Sept9 – Septin-9, Rattus norvegicus

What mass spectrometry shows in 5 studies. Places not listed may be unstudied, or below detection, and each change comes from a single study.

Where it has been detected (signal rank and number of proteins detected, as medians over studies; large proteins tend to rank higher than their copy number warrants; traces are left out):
- cardiomyocyte-neuron co-culture; no. 340 of 2500 (1 study)
- visual cortex; no. 380 of 1900 (1 study)
- biotube graft; no. 460 of 1600 (1 study)
- R28 cells; no. 1600 of 4200 (1 study)

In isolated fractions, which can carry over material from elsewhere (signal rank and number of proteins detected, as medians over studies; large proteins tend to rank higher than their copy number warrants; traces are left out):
- L6 myoblasts, membranes; no. 150 of 6200 (1 study)